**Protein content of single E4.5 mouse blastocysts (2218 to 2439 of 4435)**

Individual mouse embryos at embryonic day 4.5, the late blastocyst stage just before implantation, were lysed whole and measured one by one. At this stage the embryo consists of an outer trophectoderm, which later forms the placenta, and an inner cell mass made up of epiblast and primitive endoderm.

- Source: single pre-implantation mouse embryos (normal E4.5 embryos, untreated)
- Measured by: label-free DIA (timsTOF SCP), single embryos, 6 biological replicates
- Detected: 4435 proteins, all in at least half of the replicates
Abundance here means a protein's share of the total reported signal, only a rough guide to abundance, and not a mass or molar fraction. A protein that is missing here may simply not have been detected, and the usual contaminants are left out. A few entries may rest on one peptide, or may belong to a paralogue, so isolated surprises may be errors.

symbol	protein	amount (ppm)	detected_in
Galk2	N-acetylgalactosamine kinase	56	6/6
Dcaf8	DDB1- and CUL4-associated factor 8	56	6/6
Ndufb3	NADH dehydrogenase [ubiquinone] 1 beta subcomplex subunit 3	56	6/6
Naa30	N-alpha-acetyltransferase 30	56	6/6
Ptpn12	Tyrosine-protein phosphatase non-receptor type 12	56	6/6
Vps11	Vacuolar protein sorting-associated protein 11 homolog	56	6/6
Szrd1	SUZ RNA-binding domain-containing	56	5/6
Rnf185	E3 ubiquitin-protein ligase RNF185	56	5/6
Hspa4l	Heat shock 70 kDa protein 4L	56	6/6
Upp1	Uridine phosphorylase 1	56	5/6
Cnpy2	Protein canopy homolog 2	56	6/6
Cc2d1b	Coiled-coil and C2 domain-containing protein 1B	56	6/6
1110059G10Rik	RIKEN cDNA 1110059G10 gene	56	6/6
Flot2	Flotillin-2	56	6/6
Nudt9	ADP-ribose pyrophosphatase, mitochondrial	55	6/6
Kdm3b	Lysine-specific demethylase 3B	55	6/6
Gsr	Glutathione reductase, mitochondrial	55	6/6
Atxn10	Ataxin-10	55	6/6
Ltbp3	Latent transforming growth factor beta binding protein 3	55	5/6
Ppfia1	Ppfia1 protein	55	6/6
Zfp809	Zinc finger protein 809	55	6/6
Arfgap1	ADP-ribosylation factor GTPase-activating protein 1	55	6/6
Dnajb12	DnaJ homolog subfamily B member 12	55	5/6
Rreb1	Ras-responsive element-binding protein 1	55	5/6
Ide	Insulin-degrading enzyme	55	6/6
Lyz1	Lysozyme C-1	55	4/6
Dhrs1	Dehydrogenase/reductase SDR family member 1	55	6/6
Map1s	Microtubule-associated protein 1S	55	5/6
Rwdd4	RWD domain-containing protein 4	55	6/6
Cmbl	Carboxymethylenebutenolidase homolog	55	6/6
Plaa	Phospholipase A-2-activating protein	55	6/6
Ncbp3	Nuclear cap-binding protein subunit 3	55	5/6
Samm50	Sorting and assembly machinery component 50 homolog	55	5/6
Taf7	Transcription initiation factor TFIID subunit 7	55	6/6
Tars2	Threonine--tRNA ligase, mitochondrial	55	6/6
Mcm5	DNA replication licensing factor MCM5	55	6/6
Prkaa1	5'-AMP-activated protein kinase catalytic subunit alpha-1	55	6/6
Aldh5a1	Succinate-semialdehyde dehydrogenase, mitochondrial	55	6/6
Tle4	Transducin-like enhancer protein 4	55	6/6
Nip7	60S ribosome subunit biogenesis protein NIP7 homolog	55	5/6
Fbxl19	F-box/LRR-repeat protein 19	54	5/6
H2ax	Histone H2AX	54	6/6
Chmp2b	Charged multivesicular body protein 2b	54	6/6
Kcmf1	E3 ubiquitin-protein ligase KCMF1	54	6/6
Gsk3b	Glycogen synthase kinase-3 beta	54	6/6
Dars2	Aspartate--tRNA ligase, mitochondrial	54	6/6
Zfp185	Zinc finger protein 185	54	6/6
Ppp1r21	Protein phosphatase 1 regulatory subunit 21	54	6/6
Rbm26	RNA-binding protein 26	54	6/6
Hnrnpul1	Heterogeneous nuclear ribonucleoprotein U-like protein 1	54	6/6
Timd2	T-cell immunoglobulin and mucin domain-containing protein 2	54	6/6
Mphosph10	U3 small nucleolar ribonucleoprotein protein MPP10	54	5/6
Adprs	ADP-ribosylhydrolase ARH3	54	6/6
Ndufa8	NADH dehydrogenase [ubiquinone] 1 alpha subcomplex subunit 8	54	5/6
Acy1	Aminoacylase-1	54	6/6
Cdk5	Cyclin-dependent kinase 5	54	6/6
U2af2	Splicing factor U2AF 65 kDa subunit	54	6/6
Akr7a2	Aflatoxin B1 aldehyde reductase member 2	54	6/6
Abraxas2	BRISC complex subunit Abraxas 2	54	6/6
Tmem229a	Transmembrane protein 229A	54	6/6
Tiprl	TIP41-like protein	54	6/6
Mtch2	Mitochondrial carrier homolog 2	54	5/6
Me1	NADP-dependent malic enzyme	54	6/6
Cyb5a	Cytochrome b5	54	6/6
Ddx56	Probable ATP-dependent RNA helicase DDX56	54	6/6
Trappc4	Trafficking protein particle complex subunit 4	54	6/6
Nup88	Nuclear pore complex protein Nup88	54	5/6
IntS13	Integrator complex subunit 13	54	6/6
Cbr4	3-oxoacyl-[acyl-carrier-protein] reductase	54	6/6
Tox4	TOX high mobility group box family member 4	54	6/6
Bzw2	eIF5-mimic protein 1	54	6/6
Rsl24d1	Probable ribosome biogenesis protein RLP24	54	5/6
Trmt6	tRNA (adenine(58)-N(1))-methyltransferase non-catalytic subunit TRM6	54	6/6
Pold2	DNA polymerase delta subunit 2	54	6/6
Golga4	Golgin subfamily A member 4	54	6/6
Irf2bpl	Probable E3 ubiquitin-protein ligase IRF2BPL	53	6/6
Dnajc17	DnaJ homolog subfamily C member 17	53	6/6
Cdk7	Cyclin-dependent kinase 7	53	6/6
Erc1	ELKS/Rab6-interacting/CAST family member 1	53	6/6
Sptlc1	Serine palmitoyltransferase 1	53	6/6
Zmynd8	Zinc finger, MYND-type containing 8	53	5/6
Lman2	Vesicular integral-membrane protein VIP36	53	6/6
Krr1	KRR1 small subunit processome component homolog	53	5/6
Efnb1	Ephrin-B1	53	6/6
Lbr	Delta(14)-sterol reductase LBR	53	6/6
Kif13b	Kinesin family member 13B	53	6/6
Acot9	Acyl-coenzyme A thioesterase 9, mitochondrial	53	6/6
Patj	InaD-like protein	53	6/6
Mthfd2	Bifunctional methylenetetrahydrofolate dehydrogenase/cyclohydrolase, mitochondrial	53	6/6
Htra1	Serine protease HTRA1	53	5/6
Atxn2	Ataxin-2	53	6/6
Chd1l	Chromodomain-helicase-DNA-binding protein 1-like	53	5/6
Cnot2	CCR4-NOT transcription complex subunit 2	53	6/6
Copb1	Coatomer subunit beta	53	6/6
Srrm1	Serine/arginine repetitive matrix protein 1	53	5/6
Dusp3	Dual specificity protein phosphatase 3	53	6/6
Gnl2	Nucleolar GTP-binding protein 2	53	6/6
Rexo2	Oligoribonuclease, mitochondrial	53	6/6
Dcaf1	DDB1- and CUL4-associated factor 1	52	5/6
Rab3ip	Rab-3A-interacting protein	52	6/6
Mrpl45	Large ribosomal subunit protein mL45	52	5/6
Tmem9	Proton-transporting V-type ATPase complex assembly regulator TMEM9	52	5/6
Pygb	Glycogen phosphorylase, brain form	52	6/6
Ncoa3	Nuclear receptor coactivator 3	52	6/6
Cltb	Clathrin light chain B	52	6/6
Golm2	Protein GOLM2	52	5/6
Dguok	Deoxyguanosine kinase, mitochondrial	52	6/6
Rcor1	REST corepressor 1	52	6/6
Mrpl22	Large ribosomal subunit protein uL22m	52	5/6
Atp13a1	Endoplasmic reticulum transmembrane helix translocase	52	6/6
Exosc10	Exosome complex component 10	52	6/6
Pcyt2	Ethanolamine-phosphate cytidylyltransferase	52	6/6
Akap8	A-kinase anchor protein 8	52	6/6
Slc30a1	Proton-coupled zinc antiporter SLC30A1	52	6/6
Mrps5	Small ribosomal subunit protein uS5m	52	6/6
Arpc1a	Actin-related protein 2/3 complex subunit 1A	52	6/6
Tmx2	Thioredoxin-related transmembrane protein 2	52	6/6
Anln	Anillin	52	6/6
Ubr4	E3 ubiquitin-protein ligase UBR4	52	6/6
Mix23	Protein MIX23	52	6/6
Cluh	Clustered mitochondria protein homolog	52	6/6
Adpgk	ADP-dependent glucokinase	51	6/6
Gcat	2-amino-3-ketobutyrate coenzyme A ligase, mitochondrial	51	6/6
Eif3b	Eukaryotic translation initiation factor 3 subunit B	51	6/6
Polr1g	DNA-directed RNA polymerase I subunit RPA34	51	5/6
Limk2	LIM domain kinase 2	51	6/6
Sec24a	Protein transport protein Sec24A	51	6/6
Polr2g	DNA-directed RNA polymerase II subunit RPB7	51	6/6
Natd1	Protein NATD1	51	6/6
Commd9	COMM domain-containing protein 9	51	6/6
Mrpl23	Large ribosomal subunit protein uL23m	51	6/6
Nlrp2	NACHT	51	6/6
Eif1/Eif1b	Eukaryotic translation initiation factor 1	51	6/6
Rhog	Rho-related GTP-binding protein RhoG	51	6/6
Ccdc137	Coiled-coil domain-containing protein 137	51	6/6
Wdr5	WD repeat-containing protein 5	51	6/6
Rpl35a	Large ribosomal subunit protein eL33	51	6/6
Rab11fip4	Rab11 family-interacting protein 4	51	6/6
Usp10	Ubiquitin carboxyl-terminal hydrolase 10	51	6/6
Zfpl1	Zinc finger protein-like 1	51	6/6
Eml4	Echinoderm microtubule-associated protein-like 4	51	6/6
Nucb2	Nucleobindin-2	51	6/6
Gpx1	Glutathione peroxidase 1	51	6/6
Sugp1	SURP and G-patch domain-containing protein 1	51	6/6
Ctdspl2	CTD small phosphatase-like protein 2	51	5/6
Mapk3	Mitogen-activated protein kinase 3	51	6/6
Sec13	Protein SEC13 homolog	51	5/6
Sccpdh	Saccharopine dehydrogenase-like oxidoreductase	51	6/6
Selenof	Selenoprotein F	51	6/6
Atp5mj	ATP synthase F(0) complex subunit j, mitochondrial	51	6/6
Ldlr	Low-density lipoprotein receptor	50	6/6
Fsaf1	40S small subunit processome assembly factor 1	50	6/6
Ears2	Nondiscriminating glutamyl-tRNA synthetase EARS2, mitochondrial	50	6/6
Pgs1	CDP-diacylglycerol--glycerol-3-phosphate 3-phosphatidyltransferase, mitochondrial	50	6/6
Trmt10a	tRNA methyltransferase 10 homolog A	50	6/6
Rnf213	E3 ubiquitin-protein ligase RNF213	50	6/6
Mrps30	Large ribosomal subunit protein mL65	50	5/6
Nup62	Nuclear pore glycoprotein p62	50	6/6
Camsap3	Calmodulin-regulated spectrin-associated protein 3	50	6/6
Add1	Alpha-adducin	50	6/6
Hint3	Adenosine 5'-monophosphoramidase HINT3	50	6/6
Palm	Paralemmin-1	50	5/6
Acsf3	Malonate--CoA ligase ACSF3, mitochondrial	50	6/6
Mras	Ras-related protein M-Ras	50	6/6
Spryd7	SPRY domain-containing protein 7	50	6/6
Erlin2	Erlin-2	50	6/6
Txn	Thioredoxin	50	6/6
Rabep1	Rab GTPase-binding effector protein 1	50	6/6
Eipr1	EARP and GARP complex-interacting protein 1	50	6/6
Chmp2a	Charged multivesicular body protein 2a	49	6/6
Pfdn5	Prefoldin subunit 5	49	6/6
Uba6	Ubiquitin-like modifier-activating enzyme 6	49	6/6
Mia3	Transport and Golgi organization protein 1 homolog	49	6/6
Baz1a	Bromodomain adjacent to zinc finger domain protein 1A	49	6/6
Sh3glb1	Endophilin-B1	49	6/6
Timm29	Mitochondrial import inner membrane translocase subunit Tim29	49	6/6
Polr2b	DNA-directed RNA polymerase II subunit RPB2	49	6/6
Usp48	Ubiquitin carboxyl-terminal hydrolase 48	49	6/6
Ppp2r5d	Serine/threonine-protein phosphatase 2A 56 kDa regulatory subunit	49	6/6
Rrp1	Ribosomal RNA processing protein 1 homolog A	49	6/6
Snx8	Sorting nexin-8	49	5/6
Dnaja2	DnaJ homolog subfamily A member 2	49	6/6
Rai14	Ankycorbin	49	6/6
Pin1rt1	Peptidyl-prolyl cis-trans isomerase	49	6/6
Tmsb4x	Thymosin beta-4	49	6/6
Mtmr14	Phosphatidylinositol-3,5-bisphosphate 3-phosphatase MTMR14	49	6/6
Hck	Tyrosine-protein kinase HCK	49	6/6
Ccs	Copper chaperone for superoxide dismutase	49	6/6
Bzw1	eIF5-mimic protein 2	49	6/6
Rybp	RING1 and YY1-binding protein	49	6/6
Dcaf7	DDB1- and CUL4-associated factor 7	49	6/6
Psmd3	26S proteasome non-ATPase regulatory subunit 3	49	6/6
Champ1	Chromosome alignment-maintaining phosphoprotein 1	49	5/6
Kpna2	Importin subunit alpha-1	49	6/6
Csnk1d	Casein kinase I isoform delta	49	5/6
Sec16a	Protein transport protein Sec16A	49	6/6
Mrgbp	MRG/MORF4L-binding protein	49	5/6
Sars2	Serine--tRNA ligase, mitochondrial	49	6/6
Wdr26	WD repeat-containing protein 26	49	6/6
Basp1	Brain acid soluble protein 1	49	6/6
Nup37	Nucleoporin Nup37	49	6/6
Mrps9	Small ribosomal subunit protein uS9m	49	6/6
Ppfibp2	Liprin-beta-2	48	6/6
Adam19	Disintegrin and metalloproteinase domain-containing protein 19	48	6/6
Gfm2	Ribosome-releasing factor 2, mitochondrial	48	6/6
Hdhd2	Haloacid dehalogenase-like hydrolase domain-containing protein 2	48	6/6
Pou2f1	POU domain, class 2, transcription factor 1	48	5/6
Vps13a	Intermembrane lipid transfer protein VPS13A	48	5/6
Map2k1	Dual specificity mitogen-activated protein kinase kinase 1	48	5/6
Rbm5	RNA-binding protein 5	48	6/6
Trabd	TraB domain-containing protein	48	6/6
Mrpl21	Large ribosomal subunit protein bL21m	48	6/6
Grb7	Growth factor receptor-bound protein 7	48	6/6
Ube2d3/Ube2d2/Ube2d2b	Ubiquitin-conjugating enzyme E2 D3	48	5/6
Tbc1d10b	TBC1 domain family member 10B	48	6/6
Mrps25	Small ribosomal subunit protein mS25	48	6/6
Smad9	Mothers against decapentaplegic homolog 9	48	5/6
Src	Proto-oncogene tyrosine-protein kinase Src	48	6/6
Ppp4r2	Serine/threonine-protein phosphatase 4 regulatory subunit 2	48	5/6
Cript	Cysteine-rich PDZ-binding protein	48	5/6
Cyp2s1	Cytochrome P450 2S1	48	6/6
Ago2	Protein argonaute-2	48	6/6